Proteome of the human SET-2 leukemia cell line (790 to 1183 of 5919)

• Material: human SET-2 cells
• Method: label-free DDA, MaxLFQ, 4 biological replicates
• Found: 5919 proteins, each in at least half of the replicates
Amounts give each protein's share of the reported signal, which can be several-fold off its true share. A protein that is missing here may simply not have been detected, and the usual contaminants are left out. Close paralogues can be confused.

790. TNPO1 (Transportin-1)	0.026%
791. HPGD (15-hydroxyprostaglandin dehydrogenase [NAD(+)])	0.026%
792. LETM1 (Mitochondrial proton/calcium exchanger protein)	0.026%
793. SOD2 (Superoxide dismutase [Mn], mitochondrial)	0.026%
794. STT3B (Dolichyl-diphosphooligosaccharide--protein glycosyltransferase subunit STT3B)	0.026%
795. RSU1 (Ras suppressor protein 1)	0.025%
796. LAMP1 (Lysosome-associated membrane glycoprotein 1)	0.025%
797. MTHFD2 (Bifunctional methylenetetrahydrofolate dehydrogenase/cyclohydrolase, mitochondrial)	0.025%
798. GBP1 (Guanylate-binding protein 1)	0.025%
799. DNAJC9 (DnaJ homolog subfamily C member 9)	0.025%
800. PSMC5 (26S proteasome regulatory subunit 8)	0.025%
801. RPL36 (Large ribosomal subunit protein eL36)	0.025%
802. NUDT5 (ADP-sugar pyrophosphatase)	0.025%
803. CLTA (Clathrin light chain A)	0.025%
804. AP2B1 (AP-2 complex subunit beta)	0.025%
805. PDXK (Pyridoxal kinase)	0.025%
806. SRP9 (Signal recognition particle 9 kDa protein)	0.025%
807. H3-7 (Histone H3-7)	0.025%
808. SARS2 (Serine--tRNA ligase, mitochondrial)	0.025%
809. PUF60 (Poly(U)-binding-splicing factor PUF60)	0.025%
810. DCTN1 (Dynactin subunit 1)	0.025%
811. EIF3D (Eukaryotic translation initiation factor 3 subunit D)	0.025%
812. SAMSN1 (SAM domain-containing protein SAMSN-1)	0.025%
813. MPP1 (55 kDa erythrocyte membrane protein)	0.025%
814. SNRPA1 (U2 small nuclear ribonucleoprotein A')	0.025%
815. GNAI2 (Guanine nucleotide-binding protein G(i) subunit alpha-2)	0.025%
816. XPNPEP1 (Xaa-Pro aminopeptidase 1)	0.025%
817. NUP98 (Nuclear pore complex protein Nup98-Nup96)	0.025%
818. ACADM (Medium-chain specific acyl-CoA dehydrogenase, mitochondrial)	0.025%
819. ACSL4 (Long-chain-fatty-acid--CoA ligase 4)	0.025%
820. EIF3M (Eukaryotic translation initiation factor 3 subunit M)	0.025%
821. IDE (Insulin-degrading enzyme)	0.025%
822. CUL4A (Cullin-4A)	0.025%
823. BTF3L4 (Transcription factor BTF3 homolog 4)	0.025%
824. ARPC5 (Actin-related protein 2/3 complex subunit 5)	0.025%
825. DKC1 (H/ACA ribonucleoprotein complex subunit DKC1)	0.025%
826. PDCD11 (Protein RRP5 homolog)	0.025%
827. EIF4E (Eukaryotic translation initiation factor 4E)	0.025%
828. RBM4 (RNA-binding protein 4)	0.024%
829. ITGA2B (Integrin alpha-IIb)	0.024%
830. CIP29 (CIP29 protein)	0.024%
831. OTUB1 (Ubiquitin thioesterase OTUB1)	0.024%
832. LBR (Delta(14)-sterol reductase LBR)	0.024%
833. DLD (Dihydrolipoyl dehydrogenase, mitochondrial)	0.024%
834. MORC3 (MORC family CW-type zinc finger protein 3)	0.024%
835. SF1 (Splicing factor 1)	0.024%
836. OGDH (2-oxoglutarate dehydrogenase complex component E1)	0.024%
837. PRPS1 (Ribose-phosphate pyrophosphokinase 1)	0.024%
838. DCTN2 (Dynactin subunit 2)	0.024%
839. BUB3 (Mitotic checkpoint protein BUB3)	0.024%
840. AKR7A2 (Aflatoxin B1 aldehyde reductase member 2)	0.024%
841. NAPA (Alpha-soluble NSF attachment protein)	0.024%
842. UBXN7 (UBX domain-containing protein 7)	0.024%
843. GRB2 (Growth factor receptor-bound protein 2)	0.024%
844. BAG2 (BAG family molecular chaperone regulator 2)	0.024%
845. ANXA2/ANXA2P2 (Annexin A2)	0.024%
846. TMX1 (Thioredoxin-related transmembrane protein 1)	0.024%
847. DLST (Dihydrolipoyllysine-residue succinyltransferase component of 2-oxoglutarate dehydrogenase complex, mitochondrial)	0.024%
848. RAD23B (UV excision repair protein RAD23 homolog B)	0.024%
849. SUGT1 (Protein SGT1 homolog)	0.024%
850. CPSF6 (Cleavage and polyadenylation specificity factor subunit 6)	0.024%
851. SUPT5H (Transcription elongation factor SPT5)	0.024%
852. RAVER1 (Ribonucleoprotein PTB-binding 1)	0.024%
853. BCLAF1 (Bcl-2-associated transcription factor 1)	0.024%
854. ATP5PD (ATP synthase peripheral stalk subunit d, mitochondrial)	0.024%
855. SART3 (Spliceosome associated factor 3, U4/U6 recycling protein)	0.024%
856. SMARCC1 (SWI/SNF complex subunit SMARCC1)	0.024%
857. PDLIM1 (PDZ and LIM domain protein 1)	0.024%
858. TXNRD1 (Thioredoxin reductase 1, cytoplasmic)	0.024%
859. MSH2 (DNA mismatch repair protein Msh2)	0.023%
860. CPT2 (Carnitine O-palmitoyltransferase 2, mitochondrial)	0.023%
861. SNRPD1 (Small nuclear ribonucleoprotein Sm D1)	0.023%
862. BID (BH3-interacting domain death agonist)	0.023%
863. PSME3 (Proteasome activator complex subunit 3)	0.023%
864. HSP90AB2P (Putative heat shock protein HSP 90-beta 2)	0.023%
865. PPT1 (Palmitoyl-protein thioesterase 1)	0.023%
866. COPS2 (COP9 signalosome complex subunit 2)	0.023%
867. UQCRFS1/UQCRFS1P1 (Cytochrome b-c1 complex subunit Rieske, mitochondrial)	0.023%
868. ATP2A3 (Sarcoplasmic/endoplasmic reticulum calcium ATPase 3)	0.023%
869. RIF1 (Telomere-associated protein RIF1)	0.023%
870. PSMB8 (Proteasome subunit beta type-8)	0.023%
871. DDT/DDTL (D-dopachrome decarboxylase)	0.023%
872. PRPF40A (Pre-mRNA-processing factor 40 homolog A)	0.023%
873. H2AX (Histone H2AX)	0.023%
874. PSPC1 (Paraspeckle component 1)	0.023%
875. RBM25 (RNA-binding protein 25)	0.023%
876. SH3GLB1 (Endophilin-B1)	0.023%
877. NUTF2 (Nuclear transport factor 2)	0.023%
878. DNM1L (Dynamin-1-like protein)	0.023%
879. DOCK8 (Dedicator of cytokinesis protein 8)	0.023%
880. CTBP1 (C-terminal-binding protein 1)	0.023%
881. TRIM25 (E3 ubiquitin/ISG15 ligase TRIM25)	0.023%
882. RAB6A (Ras-related protein Rab-6A)	0.023%
883. EDF1 (Endothelial differentiation-related factor 1)	0.023%
884. SRP72 (Signal recognition particle subunit SRP72)	0.023%
885. IFI16 (Gamma-interferon-inducible protein 16)	0.023%
886. DYNC1LI1 (Cytoplasmic dynein 1 light intermediate chain 1)	0.023%
887. NAP1L4 (Nucleosome assembly protein 1-like 4)	0.023%
888. PECAM1 (Platelet endothelial cell adhesion molecule)	0.022%
889. DDX42 (ATP-dependent RNA helicase DDX42)	0.022%
890. DTYMK (Thymidylate kinase)	0.022%
891. PACSIN2 (Protein kinase C and casein kinase substrate in neurons protein 2)	0.022%
892. ARHGEF1 (Rho guanine nucleotide exchange factor 1)	0.022%
893. VDAC3 (Non-selective voltage-gated ion channel VDAC3)	0.022%
894. RTN4 (Reticulon-4)	0.022%
895. ADK (Adenosine kinase)	0.022%
896. MAPK1 (Mitogen-activated protein kinase 1)	0.022%
897. PREP (Prolyl endopeptidase)	0.022%
898. DDX19A (ATP-dependent RNA helicase DDX19A)	0.022%
899. CLINT1 (Clathrin interactor 1)	0.022%
900. TFAM (Transcription factor A, mitochondrial)	0.022%
901. CNP (2',3'-cyclic-nucleotide 3'-phosphodiesterase)	0.022%
902. VPS13C (Intermembrane lipid transfer protein VPS13C)	0.022%
903. CSNK2A1/CSNK2A3 (Casein kinase II subunit alpha)	0.022%
904. RO60 (RNA-binding protein RO60)	0.022%
905. CD2AP (CD2-associated protein)	0.022%
906. CAB39 (Calcium-binding protein 39)	0.022%
907. UGP2 (UTP--glucose-1-phosphate uridylyltransferase)	0.022%
908. EDC4 (Enhancer of mRNA-decapping protein 4)	0.022%
909. BAG6 (Large proline-rich protein BAG6)	0.022%
910. ACACA (Acetyl-CoA carboxylase 1)	0.022%
911. CPNE1 (Copine-1)	0.022%
912. LARP1 (La-related protein 1)	0.022%
913. SLC3A2 (Amino acid transporter heavy chain SLC3A2)	0.022%
914. SRSF9 (Serine/arginine-rich splicing factor 9)	0.022%
915. TCEA1 (Transcription elongation factor A protein 1)	0.022%
916. ANP32E (Acidic leucine-rich nuclear phosphoprotein 32 family member E)	0.022%
917. RPS24 (Small ribosomal subunit protein eS24)	0.022%
918. ZC3H15 (Zinc finger CCCH domain-containing protein 15)	0.022%
919. NNT (NAD(P) transhydrogenase, mitochondrial)	0.022%
920. NUP50 (Nuclear pore complex protein Nup50)	0.022%
921. CLUH (Clustered mitochondria protein homolog)	0.022%
922. CHERP (Calcium homeostasis endoplasmic reticulum protein)	0.022%
923. MRTO4 (mRNA turnover protein 4 homolog)	0.022%
924. BAZ1B (Tyrosine-protein kinase BAZ1B)	0.022%
925. KPNA3 (Importin subunit alpha-4)	0.021%
926. CYRIB (CYFIP-related Rac1 interactor B)	0.021%
927. CISD2 (CDGSH iron-sulfur domain-containing protein 2)	0.021%
928. HK2 (Hexokinase-2)	0.021%
929. DDX23 (Probable ATP-dependent RNA helicase DDX23)	0.021%
930. CHORDC1 (Cysteine and histidine-rich domain-containing protein 1)	0.021%
931. KLC1 (Kinesin light chain 1)	0.021%
932. THOC2 (THO complex subunit 2)	0.021%
933. SMS (Spermine synthase)	0.021%
934. DBI (Acyl-CoA-binding protein)	0.021%
935. H2AC21 (Histone H2A type 2-B)	0.021%
936. MYCBP2 (E3 ubiquitin-protein ligase MYCBP2)	0.021%
937. RPL22 (Large ribosomal subunit protein eL22)	0.021%
938. GSS (Glutathione synthetase)	0.021%
939. PDLIM5 (PDZ and LIM domain protein 5)	0.021%
940. SAFB (Scaffold attachment factor B1)	0.021%
941. NUP155 (Nuclear pore complex protein Nup155)	0.021%
942. SUMO1 (Small ubiquitin-related modifier 1)	0.021%
943. ADSS2 (Adenylosuccinate synthetase isozyme 2)	0.021%
944. RAP1GDS1 (Rap1 GTPase-GDP dissociation stimulator 1)	0.021%
945. LIMA1 (LIM domain and actin-binding protein 1)	0.021%
946. CA2 (Carbonic anhydrase 2)	0.021%
947. PSMA4 (Proteasome subunit alpha type-4)	0.021%
948. HMGN5 (High mobility group nucleosome-binding domain-containing protein 5)	0.021%
949. SUPT6H (Transcription elongation factor SPT6)	0.021%
950. EEA1 (Early endosome antigen 1)	0.021%
951. TBCA (Tubulin-specific chaperone A)	0.02%
952. VAMP8 (Vesicle-associated membrane protein 8)	0.02%
953. CD44 (CD44 antigen)	0.02%
954. BZW1 (eIF5-mimic protein 2)	0.02%
955. ZYX (Zyxin)	0.02%
956. GRPEL1 (GrpE protein homolog 1, mitochondrial)	0.02%
957. ILK (Scaffold protein ILK)	0.02%
958. CCDC6 (Coiled-coil domain-containing protein 6)	0.02%
959. CCAR1 (Cell division cycle and apoptosis regulator protein 1)	0.02%
960. SMCHD1 (Structural maintenance of chromosomes flexible hinge domain-containing protein 1)	0.02%
961. EWSR1 (RNA-binding protein EWS)	0.02%
962. REXO2 (Oligoribonuclease, mitochondrial)	0.02%
963. CTNNBL1 (Beta-catenin-like protein 1)	0.02%
964. WDR12 (Ribosome biogenesis protein WDR12)	0.02%
965. UBE2L6 (Ubiquitin/ISG15-conjugating enzyme E2 L6)	0.02%
966. CLIC2 (Chloride intracellular channel protein 2)	0.02%
967. LMNB2 (Lamin-B2)	0.02%
968. USP15 (Ubiquitin carboxyl-terminal hydrolase 15)	0.02%
969. YLPM1 (YLP motif-containing protein 1)	0.02%
970. ME2 (NAD-dependent malic enzyme, mitochondrial)	0.02%
971. UMPS (Uridine 5'-monophosphate synthase)	0.02%
972. NDUFS1 (NADH-ubiquinone oxidoreductase 75 kDa subunit, mitochondrial)	0.02%
973. SEC61A1 (Protein transport protein Sec61 subunit alpha isoform 1)	0.02%
974. TCERG1 (Transcription elongation regulator 1)	0.02%
975. GFM1 (Elongation factor G, mitochondrial)	0.02%
976. DLAT (Dihydrolipoyllysine-residue acetyltransferase component of pyruvate dehydrogenase complex, mitochondrial)	0.02%
977. ENSA (Alpha-endosulfine)	0.02%
978. TUBB2B (Tubulin beta-2B chain)	0.02%
979. AIMP1 (Aminoacyl tRNA synthase complex-interacting multifunctional protein 1)	0.02%
980. PGAM5 (Serine/threonine-protein phosphatase PGAM5, mitochondrial)	0.02%
981. NDUFS3 (NADH dehydrogenase [ubiquinone] iron-sulfur protein 3, mitochondrial)	0.02%
982. NUP205 (Nuclear pore complex protein Nup205)	0.02%
983. STOML2 (Stomatin-like protein 2, mitochondrial)	0.02%
984. AGPS (Alkyldihydroxyacetonephosphate synthase, peroxisomal)	0.02%
985. PTPN11 (Tyrosine-protein phosphatase non-receptor type 11)	0.019%
986. TRMT10C (tRNA methyltransferase 10 homolog C)	0.019%
987. TOMM20 (Mitochondrial import receptor subunit TOM20 homolog)	0.019%
988. CMBL (Carboxymethylenebutenolidase homolog)	0.019%
989. PFDN2 (Prefoldin subunit 2)	0.019%
990. MTPN (Myotrophin)	0.019%
991. JPT1 (Jupiter microtubule associated homolog 1)	0.019%
992. HTATSF1 (17S U2 SnRNP complex component HTATSF1)	0.019%
993. SNX1 (Sorting nexin-1)	0.019%
994. CTSC (Dipeptidyl peptidase 1)	0.019%
995. AIP (AH receptor-interacting protein)	0.019%
996. FLOT2 (Flotillin-2)	0.019%
997. SMARCA4 (SWI/SNF-related matrix-associated actin-dependent regulator of chromatin subfamily A member 4)	0.019%
998. TMED10 (Transmembrane emp24 domain-containing protein 10)	0.019%
999. RCN1 (Reticulocalbin-1)	0.019%
1000. ZMPSTE24 (CAAX prenyl protease 1 homolog)	0.019%
1001. UBE2K (Ubiquitin-conjugating enzyme E2 K)	0.019%
1002. PPA2 (Inorganic pyrophosphatase 2, mitochondrial)	0.019%
1003. SAFB2 (Scaffold attachment factor B2)	0.019%
1004. MANF (Mesencephalic astrocyte-derived neurotrophic factor)	0.019%
1005. TXNDC17 (Thioredoxin domain-containing protein 17)	0.019%
1006. POLR2A (DNA-directed RNA polymerase II subunit RPB1)	0.019%
1007. SART1 (U4/U6.U5 tri-snRNP-associated protein 1)	0.019%
1008. FXR1 (RNA-binding protein FXR1)	0.019%
1009. SPN (Leukosialin)	0.019%
1010. HDAC1 (Histone deacetylase 1)	0.019%
1011. COX6C (Cytochrome c oxidase subunit 6C)	0.019%
1012. NME1 (Nucleoside diphosphate kinase A)	0.019%
1013. SLTM (SAFB-like transcription modulator)	0.019%
1014. PMPCA (Mitochondrial-processing peptidase subunit alpha)	0.019%
1015. EPS15 (Epidermal growth factor receptor substrate 15)	0.019%
1016. PRMT5 (Protein arginine N-methyltransferase 5)	0.019%
1017. OGT (UDP-N-acetylglucosamine--peptide N-acetylglucosaminyltransferase 110 kDa subunit)	0.019%
1018. RTN3 (Reticulon-3)	0.019%
1019. SSR4 (Translocon-associated protein subunit delta)	0.019%
1020. DIS3 (Exosome complex exonuclease RRP44)	0.019%
1021. TUBB6 (Tubulin beta-6 chain)	0.019%
1022. CYFIP1 (Cytoplasmic FMR1-interacting protein 1)	0.019%
1023. NMT1 (Glycylpeptide N-tetradecanoyltransferase 1)	0.019%
1024. SEC22B (Vesicle-trafficking protein SEC22b)	0.019%
1025. COPS3 (COP9 signalosome complex subunit 3)	0.019%
1026. SLC25A5 (ADP/ATP translocase 2)	0.019%
1027. DPY30 (Protein dpy-30 homolog)	0.019%
1028. S100A11 (Protein S100-A11)	0.019%
1029. GRK2 (Beta-adrenergic receptor kinase 1)	0.019%
1030. GBE1 (1,4-alpha-glucan-branching enzyme)	0.019%
1031. IVD (Isovaleryl-CoA dehydrogenase, mitochondrial)	0.019%
1032. EIF3H (Eukaryotic translation initiation factor 3 subunit H)	0.019%
1033. NPLOC4 (Nuclear protein localization protein 4 homolog)	0.019%
1034. ATP6V1B2 (V-type proton ATPase subunit B, brain isoform)	0.019%
1035. ATL3 (Atlastin-3)	0.019%
1036. FAM98B (Protein FAM98B)	0.019%
1037. USP10 (Ubiquitin carboxyl-terminal hydrolase 10)	0.018%
1038. PSMD8 (26S proteasome non-ATPase regulatory subunit 8)	0.018%
1039. PSMB9 (Proteasome subunit beta type-9)	0.018%
1040. RAB5C (Ras-related protein Rab-5C)	0.018%
1041. ATAD3A (ATPase family AAA domain-containing protein 3A)	0.018%
1042. IDI1 (Isopentenyl-diphosphate Delta-isomerase 1)	0.018%
1043. PTGES3 (Prostaglandin E synthase 3)	0.018%
1044. MRE11 (Double-strand break repair protein MRE11)	0.018%
1045. IQGAP2 (Ras GTPase-activating-like protein IQGAP2)	0.018%
1046. EHD2 (EH domain-containing protein 2)	0.018%
1047. IARS2 (Isoleucine--tRNA ligase, mitochondrial)	0.018%
1048. ELAC2 (Zinc phosphodiesterase ELAC protein 2)	0.018%
1049. API5 (Apoptosis inhibitor 5)	0.018%
1050. TUBA4A (Tubulin alpha-4A chain)	0.018%
1051. PITRM1 (Presequence protease, mitochondrial)	0.018%
1052. BTF3 (Transcription factor BTF3)	0.018%
1053. HLTF (Helicase-like transcription factor)	0.018%
1054. PPP5C (Serine/threonine-protein phosphatase 5)	0.018%
1055. ATP5PO (ATP synthase peripheral stalk subunit OSCP, mitochondrial)	0.018%
1056. KDM1A (Lysine-specific histone demethylase 1A)	0.018%
1057. TMEM43 (Transmembrane protein 43)	0.018%
1058. LSM14A (Protein LSM14 homolog A)	0.018%
1059. CDK1 (Cyclin-dependent kinase 1)	0.018%
1060. CDV3 (Protein CDV3 homolog)	0.018%
1061. PRXL2A (Peroxiredoxin-like 2A)	0.018%
1062. CIAPIN1 (Anamorsin)	0.018%
1063. LIG1 (DNA ligase 1)	0.018%
1064. SNX3 (Sorting nexin-3)	0.018%
1065. EIF3K (Eukaryotic translation initiation factor 3 subunit K)	0.018%
1066. BOLA2 (BolA-like protein 2)	0.018%
1067. NUP153 (Nuclear pore complex protein Nup153)	0.018%
1068. LRRC47 (Leucine-rich repeat-containing protein 47)	0.018%
1069. FUBP3 (Far upstream element-binding protein 3)	0.018%
1070. SYMPK (Symplekin)	0.018%
1071. DPYSL2 (Dihydropyrimidinase-related protein 2)	0.018%
1072. TWF2 (Twinfilin-2)	0.018%
1073. CORO1A (Coronin-1A)	0.018%
1074. IPO9 (Importin-9)	0.018%
1075. SNCA (Alpha-synuclein)	0.018%
1076. POLR2B (DNA-directed RNA polymerase II subunit RPB2)	0.018%
1077. PRCP (Lysosomal Pro-X carboxypeptidase)	0.017%
1078. RAB8A (Ras-related protein Rab-8A)	0.017%
1079. MTSS1 (Protein MTSS 1)	0.017%
1080. NOMO2/NOMO3 (BOS complex subunit NOMO2)	0.017%
1081. MYO1F (Unconventional myosin-If)	0.017%
1082. PML (Protein PML)	0.017%
1083. EIF2A (Eukaryotic translation initiation factor 2A)	0.017%
1084. HEXA (Beta-hexosaminidase subunit alpha)	0.017%
1085. RPA1 (Replication protein A 70 kDa DNA-binding subunit)	0.017%
1086. MTREX (Exosome RNA helicase MTR4)	0.017%
1087. PFDN6 (Prefoldin subunit 6)	0.017%
1088. ERP44 (Endoplasmic reticulum resident protein 44)	0.017%
1089. CDK6 (Cyclin-dependent kinase 6)	0.017%
1090. CTSB (Cathepsin B)	0.017%
1091. MPST (3-mercaptopyruvate sulfurtransferase)	0.017%
1092. GFPT1 (Glutamine--fructose-6-phosphate aminotransferase [isomerizing] 1)	0.017%
1093. PDHB (Pyruvate dehydrogenase E1 component subunit beta, mitochondrial)	0.017%
1094. TECR (Very-long-chain enoyl-CoA reductase)	0.017%
1095. GET3 (ATPase GET3)	0.017%
1096. GRSF1 (G-rich sequence factor 1)	0.017%
1097. PFDN5 (Prefoldin subunit 5)	0.017%
1098. RPS12 (Small ribosomal subunit protein eS12)	0.017%
1099. NUCB2 (Nucleobindin-2)	0.017%
1100. DRG1 (Developmentally-regulated GTP-binding protein 1)	0.017%
1101. RAB3GAP1 (Rab3 GTPase-activating protein catalytic subunit)	0.017%
1102. ARGLU1 (Arginine and glutamate-rich protein 1)	0.017%
1103. CASP3 (Caspase-3)	0.017%
1104. NUP214 (Nuclear pore complex protein Nup214)	0.017%
1105. DOCK11 (Dedicator of cytokinesis protein 11)	0.017%
1106. XPOT (Exportin-T)	0.017%
1107. EXOSC10 (Exosome complex component 10)	0.017%
1108. SEC23B (Protein transport protein Sec23B)	0.017%
1109. NCAPH (Condensin complex subunit 2)	0.017%
1110. SRP54 (Signal recognition particle subunit SRP54)	0.017%
1111. PPAT (Amidophosphoribosyltransferase)	0.017%
1112. ECE1 (Endothelin-converting enzyme 1)	0.017%
1113. TRAPPC3 (Trafficking protein particle complex subunit 3)	0.017%
1114. ERMP1 (Endoplasmic reticulum metallopeptidase 1)	0.017%
1115. PDAP1 (28 kDa heat- and acid-stable phosphoprotein)	0.017%
1116. LONP1 (Lon protease homolog, mitochondrial)	0.017%
1117. TBCE (Tubulin-specific chaperone E)	0.017%
1118. ZNF207 (BUB3-interacting and GLEBS motif-containing protein ZNF207)	0.017%
1119. MMS19 (MMS19 nucleotide excision repair protein homolog)	0.017%
1120. SUCLG1 (Succinate--CoA ligase [ADP/GDP-forming] subunit alpha, mitochondrial)	0.017%
1121. RRP1 (Ribosomal RNA processing protein 1 homolog A)	0.017%
1122. NUP133 (Nuclear pore complex protein Nup133)	0.017%
1123. UCHL3 (Ubiquitin carboxyl-terminal hydrolase isozyme L3)	0.017%
1124. USP39 (Ubiquitin carboxyl-terminal hydrolase 39)	0.017%
1125. RAD50 (DNA repair protein RAD50)	0.017%
1126. SAR1A (Small COPII coat GTPase SAR1A)	0.017%
1127. PPID (Peptidyl-prolyl cis-trans isomerase D)	0.017%
1128. SNRPC (U1 small nuclear ribonucleoprotein C)	0.017%
1129. TMEM109 (Voltage-gated monoatomic cation channel TMEM109)	0.017%
1130. ASMTL (Probable bifunctional dTTP/UTP pyrophosphatase/methyltransferase protein)	0.017%
1131. MAN2B1 (Lysosomal alpha-mannosidase)	0.017%
1132. P4HA1 (Prolyl 4-hydroxylase subunit alpha-1)	0.017%
1133. DCTPP1 (dCTP pyrophosphatase 1)	0.016%
1134. OXSR1 (Serine/threonine-protein kinase OSR1)	0.016%
1135. GAPVD1 (GTPase-activating protein and VPS9 domain-containing protein 1)	0.016%
1136. ARPC4 (Actin-related protein 2/3 complex subunit 4)	0.016%
1137. FLOT1 (Flotillin-1)	0.016%
1138. ROCK2 (Rho-associated protein kinase 2)	0.016%
1139. NAMPT (Nicotinamide phosphoribosyltransferase)	0.016%
1140. CSNK2B (Casein kinase II subunit beta)	0.016%
1141. HSD17B4 (Peroxisomal multifunctional enzyme type 2)	0.016%
1142. DICER1 (Endoribonuclease Dicer)	0.016%
1143. CLNS1A (Methylosome subunit pICln)	0.016%
1144. SUCLA2 (Succinate--CoA ligase [ADP-forming] subunit beta, mitochondrial)	0.016%
1145. PYCR2 (Pyrroline-5-carboxylate reductase 2)	0.016%
1146. WBP11 (WW domain-binding protein 11)	0.016%
1147. ELOB (Elongin-B)	0.016%
1148. RRM1 (Ribonucleoside-diphosphate reductase large subunit)	0.016%
1149. SRSF11 (Serine/arginine-rich splicing factor 11)	0.016%
1150. METAP1 (Methionine aminopeptidase 1)	0.016%
1151. COPS4 (COP9 signalosome complex subunit 4)	0.016%
1152. RPS29 (Small ribosomal subunit protein uS14)	0.016%
1153. IFITM3 (Interferon-induced transmembrane protein 3)	0.016%
1154. PPP6R3 (Serine/threonine-protein phosphatase 6 regulatory subunit 3)	0.016%
1155. SPTB (Spectrin beta chain, erythrocytic)	0.016%
1156. ACTL6A (Actin-like protein 6A)	0.016%
1157. PSMD10 (26S proteasome non-ATPase regulatory subunit 10)	0.016%
1158. DBNL (Drebrin-like protein)	0.016%
1159. GORASP2 (Golgi reassembly-stacking protein 2)	0.016%
1160. ARHGEF6 (Rho guanine nucleotide exchange factor 6)	0.016%
1161. DDI2 (Protein DDI1 homolog 2)	0.016%
1162. DHCR24 (Delta(24)-sterol reductase)	0.016%
1163. RASAL3 (RAS protein activator like-3)	0.016%
1164. BCAT2 (Branched-chain-amino-acid aminotransferase, mitochondrial)	0.016%
1165. BRD4 (Bromodomain-containing protein 4)	0.016%
1166. PCNT (Pericentrin)	0.016%
1167. SRCAP (Helicase SRCAP)	0.016%
1168. CZIB (CXXC motif containing zinc binding protein)	0.016%
1169. SNX5 (Sorting nexin-5)	0.016%
1170. PRPF31 (U4/U6 small nuclear ribonucleoprotein Prp31)	0.016%
1171. SORD (Sorbitol dehydrogenase)	0.016%
1172. ELMO1 (Engulfment and cell motility protein 1)	0.016%
1173. CHAMP1 (Chromosome alignment-maintaining phosphoprotein 1)	0.016%
1174. NAA10 (N-alpha-acetyltransferase 10)	0.016%
1175. RPS10 (Small ribosomal subunit protein eS10)	0.016%
1176. TOR1AIP1 (Torsin-1A-interacting protein 1)	0.016%
1177. SNRPB2 (U2 small nuclear ribonucleoprotein B'')	0.016%
1178. LGALS9 (Galectin-9)	0.016%
1179. PSMD4 (26S proteasome non-ATPase regulatory subunit 4)	0.016%
1180. TIMM50 (Mitochondrial import inner membrane translocase subunit TIM50)	0.016%
1181. RPS6KA1 (Ribosomal protein S6 kinase alpha-1)	0.015%
1182. TIAL1 (Nucleolysin TIAR)	0.015%
1183. PDCD10 (Programmed cell death protein 10)	0.015%